**LOC100279871 fumarate hydratase in Zea mays**

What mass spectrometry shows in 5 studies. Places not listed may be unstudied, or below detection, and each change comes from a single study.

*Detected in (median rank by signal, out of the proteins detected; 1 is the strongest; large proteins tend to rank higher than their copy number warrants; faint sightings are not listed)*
root — no. 360 of 1600 (2 studies, 300 to 420)
root (Zea mays with Herbaspirillum seropedicae) — no. 440 of 1000 (1 study)
leaf — no. 620 of 1500 (3 studies, 520 to 640)